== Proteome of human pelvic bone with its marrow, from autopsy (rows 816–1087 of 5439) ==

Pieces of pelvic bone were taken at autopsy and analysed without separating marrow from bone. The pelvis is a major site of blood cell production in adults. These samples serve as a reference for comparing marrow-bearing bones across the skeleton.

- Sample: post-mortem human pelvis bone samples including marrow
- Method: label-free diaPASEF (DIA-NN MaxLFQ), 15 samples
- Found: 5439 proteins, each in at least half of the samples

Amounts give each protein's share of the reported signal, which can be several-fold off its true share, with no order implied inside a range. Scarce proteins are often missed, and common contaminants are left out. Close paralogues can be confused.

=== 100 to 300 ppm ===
Putative protein-lysine deacylase ABHD14B (ABHD14B) [Q96IU4]; Costars family protein ABRACL (ABRACL) [Q9P1F3]; Actin, alpha skeletal muscle (ACTA1) [P68133]; Alcohol dehydrogenase class-3 (ADH5) [P11766]; Adenosine kinase (ADK) [P55263]; Adenylosuccinate synthetase isozyme 2 (ADSS2) [P30520]; Acylglycerol kinase, mitochondrial (AGK) [Q53H12]; GTP:AMP phosphotransferase AK3, mitochondrial (AK3) [Q9UIJ7]; A-kinase anchor protein 9 (AKAP9) [Q99996]; Methylmalonate-semialdehyde/malonate-semialdehyde dehydrogenase [acylating], mitochondrial (ALDH6A1) [Q02252]; 4-trimethylaminobutyraldehyde dehydrogenase (ALDH9A1) [P49189]; AP-1 complex subunit beta-1 (AP1B1) [Q10567]; AP-1 complex subunit gamma-1 (AP1G1) [O43747]; AP-2 complex subunit alpha-2 (AP2A2) [O94973]; AP-2 complex subunit beta (AP2B1/AP1B1) [P63010]; Serum amyloid P-component (APCS) [P02743]; DNA repair nuclease/redox regulator APEX1 (APEX1) [P27695]; Apolipoprotein E (APOE) [P02649]; ADP-ribosylation factor 4 (ARF4) [P18085]; ADP-ribosylation factor 6 (ARF6) [P62330]; Rho guanine nucleotide exchange factor 2 (ARHGEF2) [Q92974]; PRA1 family protein 3 (ARL6IP5) [O75915]; Ankyrin repeat and SOCS box protein 6 (ASB6) [Q9NWX5]; Atlastin-3 (ATL3) [Q6DD88]; Sarcoplasmic/endoplasmic reticulum calcium ATPase 3 (ATP2A3) [Q93084].
ATP synthase F(0) complex subunit g, mitochondrial (ATP5MG) [O75964]; V-type proton ATPase subunit S1 (ATP6AP1) [Q15904]; V-type proton ATPase subunit B, brain isoform (ATP6V1B2) [P21281]; V-type proton ATPase subunit E 1 (ATP6V1E1) [P36543]; BRI3-binding protein (BRI3BP) [Q8WY22]; C4b-binding protein alpha chain (C4BPA) [P04003]; Calcium-binding protein 39 (CAB39) [Q9Y376]; Calcyclin-binding protein (CACYBP) [Q9HB71]; Cullin-associated NEDD8-dissociated protein 1 (CAND1) [Q86VP6]; Caspase-8 (CASP8) [Q14790]; Carbonyl reductase [NADPH] 1 (CBR1) [P16152]; Chromobox protein homolog 3 (CBX3) [Q13185]; Copper chaperone for superoxide dismutase (CCS) [O14618]; Leukocyte surface antigen CD47 (CD47) [Q08722]; CD5 antigen-like (CD5L) [O43866]; CD63 antigen (CD63) [P08962]; Complement factor H (CFH) [P08603]; Charged multivesicular body protein 2a (CHMP2A) [O43633]; CDGSH iron-sulfur domain-containing protein 2 (CISD2) [Q8N5K1]; Cytoskeleton-associated protein 4 (CKAP4) [Q07065]; Clathrin interactor 1 (CLINT1) [Q14677]; UMP-CMP kinase (CMPK1) [P30085]; Cytosolic non-specific dipeptidase (CNDP2) [Q96KP4]; Calponin-2 (CNN2) [Q99439]; 2',3'-cyclic-nucleotide 3'-phosphodiesterase (CNP) [P09543].
Cytochrome c oxidase subunit 5B, mitochondrial (COX5B) [P10606]; Cytochrome c oxidase subunit 6B1 (COX6B1) [P14854]; Copine-1 (CPNE1) [Q99829]; Rootletin (CROCC) [Q5TZA2]; Exportin-2 (CSE1L) [P55060]; Casein kinase II subunit beta (CSNK2B) [P67870]; CYFIP-related Rac1 interactor B (CYRIB) [Q9NUQ9]; DDB1- and CUL4-associated factor 11 (DCAF11) [Q8TEB1]; L-xylulose reductase (DCXR) [Q7Z4W1]; Spliceosome RNA helicase DDX39B (DDX39B) [Q13838]; Protein DEK (DEK) [P35659]; H/ACA ribonucleoprotein complex subunit DKC1 (DKC1) [O60832]; Dihydrolipoyl dehydrogenase, mitochondrial (DLD) [P09622]; Dematin (DMTN) [Q08495]; DnaJ homolog subfamily C member 13 (DNAJC13) [O75165]; DnaJ homolog subfamily C member 8 (DNAJC8) [O75937]; Dolichol-phosphate mannosyltransferase subunit 1 (DPM1) [O60762]; Dipeptidyl peptidase 2 (DPP7) [Q9UHL4]; Dysferlin (DYSF) [O75923]; Enoyl-CoA hydratase, mitochondrial (ECHS1) [P30084]; Elongation factor 1-beta (EEF1B2) [P24534]; EF-hand domain-containing protein D2 (EFHD2) [Q96C19]; 116 kDa U5 small nuclear ribonucleoprotein component (EFTUD2) [Q15029]; EH domain-containing protein 2 (EHD2) [Q9NZN4]; Eukaryotic translation initiation factor 3 subunit B (EIF3B) [P55884].
Eukaryotic translation initiation factor 3 subunit H (EIF3H) [O15372]; Eukaryotic translation initiation factor 3 subunit L (EIF3L) [Q9Y262]; Eukaryotic initiation factor 4A-II (EIF4A2) [Q14240]; Eukaryotic translation initiation factor 4B (EIF4B) [P23588]; Eukaryotic translation initiation factor 4E (EIF4E) [P06730]; Emerin (EMD) [P50402]; Protein 4.1 (EPB41) [P11171]; ERO1-like protein alpha (ERO1A) [Q96HE7]; Fatty acid synthase (FASN) [P49327]; Flap endonuclease 1 (FEN1) [P39748]; Peptidyl-prolyl cis-trans isomerase FKBP4 (FKBP4) [Q02790]; Protein flightless-1 homolog (FLII) [Q13045]; Filamin-B (FLNB) [O75369]; FERM domain-containing protein 4B (FRMD4B) [Q9Y2L6]; tRNA (cytidine(32)/guanosine(34)-2'-O)-methyltransferase (FTSJ1) [Q9UET6]; Far upstream element-binding protein 1 (FUBP1) [Q96AE4]; RNA-binding protein FUS (FUS/TAF15) [P35637]; H/ACA ribonucleoprotein complex subunit 1 (GAR1) [Q9NY12]; 1,4-alpha-glucan-branching enzyme (GBE1) [Q04446]; ATPase GET3 (GET3) [O43681]; GDP-L-fucose synthase (GFUS) [Q13630]; Glutaredoxin-1 (GLRX) [P35754]; Guanine nucleotide-binding protein G(i) subunit alpha-2 (GNAI2) [P04899]; Transmembrane glycoprotein NMB (GPNMB) [Q14956]; Glutathione S-transferase kappa 1 (GSTK1) [Q9Y2Q3].
GDH/6PGL endoplasmic bifunctional protein (H6PD) [O95479]; HLA class I histocompatibility antigen, C alpha chain (HLA-C) [P10321]; Heterogeneous nuclear ribonucleoprotein A0 (HNRNPA0) [Q13151]; Heterogeneous nuclear ribonucleoprotein F (HNRNPF) [P52597]; Heterogeneous nuclear ribonucleoprotein U-like protein 1 (HNRNPUL1) [Q9BUJ2]; Heat shock 70 kDa protein 1-like (HSPA1L) [P34931]; Isoleucine--tRNA ligase, cytoplasmic (IARS1) [P41252]; Interferon-induced protein with tetratricopeptide repeats 3 (IFIT3) [O14879]; Immunoglobulin heavy variable 3-7 (IGHV3-7) [P01780]; Immunoglobulin lambda variable 7-46 (IGLV7-46/IGLV7-43) [A0A075B6I9]; Scaffold protein ILK (ILK) [Q13418]; Inosine-5'-monophosphate dehydrogenase 1 (IMPDH1) [P20839]; Phosphatidylinositol 3,4,5-trisphosphate 5-phosphatase 1 (INPP5D) [Q92835]; Ras GTPase-activating-like protein IQGAP2 (IQGAP2) [Q13576]; Integrin beta-1 (ITGB1) [P05556]; Inter-alpha-trypsin inhibitor heavy chain H1 (ITIH1) [P19827]; Lysine--tRNA ligase (KARS1) [Q15046]; Voltage-gated potassium channel subunit beta-2 (KCNAB2) [Q13303]; BTB/POZ domain-containing protein KCTD12 (KCTD12) [Q96CX2]; Kininogen-1 (KNG1) [P01042]; Galectin-3-binding protein (LGALS3BP) [Q08380]; Prolow-density lipoprotein receptor-related protein 1 (LRP1) [Q07954]; Leucine-rich repeat serine/threonine-protein kinase 2 (LRRK2) [Q5S007]; U6 snRNA-associated Sm-like protein LSm3 (LSM3) [P62310]; U6 snRNA-associated Sm-like protein LSm7 (LSM7) [Q9UK45].
Putative RNA-binding protein Luc7-like 2 (LUC7L2) [Q9Y383]; Lumican (LUM) [P51884]; Cation-dependent mannose-6-phosphate receptor (M6PR) [P20645]; Dolichyl-diphosphooligosaccharide--protein glycosyltransferase subunit MAGT1 (MAGT1) [Q9H0U3]; Mitogen-activated protein kinase 14 (MAPK14) [Q16539]; Microtubule-associated protein RP/EB family member 1 (MAPRE1) [Q15691]; Matrin-3 (MATR3) [P43243]; Mast cell-expressed membrane protein 1 (MCEMP1) [Q8IX19]; Mesoderm induction early response protein 1 (MIER1) [Q8N108]; Malectin (MLEC) [Q14165]; Mixed lineage kinase domain-like protein (MLKL) [Q8NB16]; Mannosyl-oligosaccharide glucosidase (MOGS) [Q13724]; MORC family CW-type zinc finger protein 4 (MORC4) [Q8TE76]; Mitochondrial ribosome-associated GTPase 1 (MTG1) [Q9BT17]; Unconventional myosin-XIX (MYO19) [Q96H55]; Nicotinate phosphoribosyltransferase (NAPRT) [Q6XQN6]; Neutral cholesterol ester hydrolase 1 (NCEH1) [Q6PIU2]; Neutrophil cytosol factor 1 (NCF1) [P14598]; Neutrophil cytosol factor 2 (NCF2) [P19878]; BOS complex subunit NCLN (NCLN) [Q969V3]; NADH dehydrogenase [ubiquinone] 1 alpha subcomplex subunit 13 (NDUFA13) [Q9P0J0]; NADH-ubiquinone oxidoreductase 75 kDa subunit, mitochondrial (NDUFS1) [P28331]; NADH dehydrogenase [ubiquinone] flavoprotein 1, mitochondrial (NDUFV1) [P49821]; Adaptin ear-binding coat-associated protein 2 (NECAP2) [Q9NVZ3]; Nidogen-1 (NID1) [P14543].
Protein NipSnap homolog 2 (NIPSNAP2) [O75323]; Nucleoside diphosphate kinase B (NME2) [P22392]; NAD(P) transhydrogenase, mitochondrial (NNT) [Q13423]; Nucleolar complex protein 3 homolog (NOC3L) [Q8WTT2]; NPC intracellular cholesterol transporter 2 (NPC2) [P61916]; Puromycin-sensitive aminopeptidase (NPEPPS) [P55786]; Cytosolic purine 5'-nucleotidase (NT5C2) [P49902]; Nuclear pore complex protein Nup93 (NUP93) [Q8N1F7]; Obg-like ATPase 1 (OLA1) [Q9NTK5]; Ubiquitin thioesterase OTUB1 (OTUB1) [Q96FW1]; Protein-arginine deiminase type-4 (PADI4) [Q9UM07]; Poly [ADP-ribose] polymerase 1 (PARP1) [P09874]; Beta-parvin (PARVB) [Q9HBI1]; Poly(rC)-binding protein 2 (PCBP2) [Q15366]; Poly(rC)-binding protein 3 (PCBP3/PCBP1/PCBP2) [P57721]; Programmed cell death protein 10 (PDCD10) [Q9BUL8]; Pyruvate dehydrogenase E1 component subunit alpha, somatic form, mitochondrial (PDHA1) [P08559]; Platelet factor 4 (PF4) [P02776]; ATP-dependent 6-phosphofructokinase, liver type (PFKL) [P17858]; Membrane-associated progesterone receptor component 1 (PGRMC1) [O00264]; PITH domain-containing protein 1 (PITHD1) [Q9GZP4]; Serine/threonine-protein kinase N1 (PKN1) [Q16512]; Plectin (PLEC) [Q15149]; Pleckstrin (PLEK) [P08567]; Plasminogen (PLG) [P00747].
Pyridoxine-5'-phosphate oxidase (PNPO) [Q9NVS9]; Proline-rich nuclear receptor coactivator 1 (PNRC1) [Q12796]; Inorganic pyrophosphatase 2, mitochondrial (PPA2) [Q9H2U2]; Protein phosphatase methylesterase 1 (PPME1) [Q9Y570]; Serine/threonine-protein phosphatase PP1-gamma catalytic subunit (PPP1CC/PPP1CA/PPP1CB) [P36873]; Serine/threonine-protein phosphatase 2A catalytic subunit beta isoform (PPP2CB/PPP2CA) [P62714]; Serine/threonine-protein phosphatase 2A 65 kDa regulatory subunit A alpha isoform (PPP2R1A) [P30153]; Lysosomal Pro-X carboxypeptidase (PRCP) [P42785]; cAMP-dependent protein kinase catalytic subunit alpha (PRKACA/PRKACB) [P17612]; Pre-mRNA-processing-splicing factor 8 (PRPF8) [Q6P2Q9]; Ribose-phosphate pyrophosphokinase 2 (PRPS2/PRPS1) [P11908]; Proteasome subunit alpha type-2 (PSMA2) [P25787]; Proteasome subunit beta type-5 (PSMB5) [P28074]; Proteasome subunit beta type-7 (PSMB7) [Q99436]; 26S proteasome regulatory subunit 4 (PSMC1) [P62191]; 26S proteasome regulatory subunit 7 (PSMC2) [P35998]; 26S proteasome regulatory subunit 10B (PSMC6) [P62333]; 26S proteasome non-ATPase regulatory subunit 10 (PSMD10) [O75832]; 26S proteasome non-ATPase regulatory subunit 11 (PSMD11) [O00231]; 26S proteasome non-ATPase regulatory subunit 14 (PSMD14) [O00487]; 26S proteasome non-ATPase regulatory subunit 7 (PSMD7) [P51665]; 26S proteasome non-ATPase regulatory subunit 8 (PSMD8) [P48556]; 26S proteasome non-ATPase regulatory subunit 9 (PSMD9) [O00233]; Proline-serine-threonine phosphatase-interacting protein 2 (PSTPIP2) [Q9H939]; Focal adhesion kinase 1 (PTK2) [Q05397].
Serine/threonine-protein phosphatase 2A activator (PTPA) [Q15257]; Glycogen phosphorylase, muscle form (PYGM) [P11217]; Ras-related protein Rab-21 (RAB21) [Q9UL25]; Ras-related protein Rab-2A (RAB2A/RAB2B) [P61019]; Ras-related protein Rab-32 (RAB32) [Q13637]; Ras-related protein Rab-43 (RAB43) [Q86YS6]; Arginine--tRNA ligase, cytoplasmic (RARS1) [P54136]; Regulator of chromosome condensation (RCC1) [P18754]; Transforming protein RhoA (RHOA) [P61586]; Ribonuclease T2 (RNASET2) [O00584]; Aminopeptidase B (RNPEP) [Q9H4A4]; Large ribosomal subunit protein eL28 (RPL28) [P46779]; Small ribosomal subunit protein uS12 (RPS23) [P62266]; Small ribosomal subunit protein eS24 (RPS24) [P62847]; Small ribosomal subunit protein eS26 (RPS26) [P62854]; Reticulon-4 (RTN4) [Q9NQC3]; RuvB-like 2 (RUVBL2) [Q9Y230]; Small COPII coat GTPase SAR1B (SAR1B) [Q9Y6B6]; Serine--tRNA ligase, cytoplasmic (SARS1) [P49591]; Sterol carrier protein 2 (SCP2) [P22307]; Protein transport protein Sec24C (SEC24C) [P53992]; Protein transport protein Sec31A (SEC31A) [O94979]; Pigment epithelium-derived factor (SERPINF1) [P36955]; Serpin H1 (SERPINH1) [P50454]; Splicing factor 3B subunit 1 (SF3B1) [O75533].
Protein Shroom3 (SHROOM3) [Q8TF72]; S-phase kinase-associated protein 1 (SKP1) [P63208]; Amino acid transporter heavy chain SLC3A2 (SLC3A2) [P08195]; SRA stem-loop-interacting RNA-binding protein, mitochondrial (SLIRP) [Q9GZT3]; Structural maintenance of chromosomes protein 3 (SMC3) [Q9UQE7]; Synaptosomal-associated protein 23 (SNAP23) [O00161]; U5 small nuclear ribonucleoprotein 200 kDa helicase (SNRNP200) [O75643]; U2 small nuclear ribonucleoprotein A' (SNRPA1) [P09661]; Small nuclear ribonucleoprotein Sm D2 (SNRPD2) [P62316]; Sorting nexin-1 (SNX1) [Q13596]; Leukosialin (SPN) [P16150]; Serine palmitoyltransferase 1 (SPTLC1) [O15269]; FACT complex subunit SSRP1 (SSRP1) [Q08945]; Putative protein FAM10A5 (ST13P5) [Q8NFI4]; Signal transducer and activator of transcription 5A (STAT5A/STAT5B) [P42229]; Stathmin (STMN1) [P16949]; Succinate--CoA ligase [ADP-forming] subunit beta, mitochondrial (SUCLA2) [Q9P2R7]; Heterogeneous nuclear ribonucleoprotein Q (SYNCRIP) [O60506]; Nesprin-1 (SYNE1) [Q8NF91]; Synaptopodin-2 (SYNPO2) [Q9UMS6]; Threonine--tRNA ligase 1, cytoplasmic (TARS1) [P26639]; Tubulin-specific chaperone A (TBCA) [O75347]; Protein-glutamine gamma-glutamyltransferase 2 (TGM2) [P21980]; Translation machinery-associated protein 7 (TMA7) [Q9Y2S6]; Transmembrane protein 205 (TMEM205) [Q6UW68].
Cell cycle control protein 50A (TMEM30A) [Q9NV96]; DNA topoisomerase 1 (TOP1) [P11387]; DNA topoisomerase 2-alpha (TOP2A) [P11388]; DNA topoisomerase 2-beta (TOP2B) [Q02880]; Nucleoprotein TPR (TPR) [P12270]; Transformer-2 protein homolog beta (TRA2B) [P62995]; Translin-associated protein X (TSNAX) [Q99598]; Thiosulfate sulfurtransferase (TST) [Q16762]; Thioredoxin domain-containing protein 12 (TXNDC12) [O95881]; Splicing factor U2AF 35 kDa subunit (U2AF1) [Q01081]; E3 ubiquitin-protein ligase UBR4 (UBR4) [Q5T4S7]; Protein unc-13 homolog D (UNC13D) [Q70J99]; Cytochrome b-c1 complex subunit 7 (UQCRB) [P14927]; Cytochrome b-c1 complex subunit Rieske, mitochondrial (UQCRFS1) [P47985]; Ubiquitin carboxyl-terminal hydrolase 15 (USP15) [Q9Y4E8]; Valine--tRNA ligase (VARS1) [P26640]; Vasodilator-stimulated phosphoprotein (VASP) [P50552]; Intermembrane lipid transfer protein VPS13A (VPS13A) [Q96RL7]; Vacuolar protein sorting-associated protein 29 (VPS29) [Q9UBQ0]; Serine/threonine-protein kinase VRK1 (VRK1) [Q99986]; Vacuolar protein sorting-associated protein VTA1 homolog (VTA1) [Q9NP79]; Exportin-1 (XPO1) [O14980].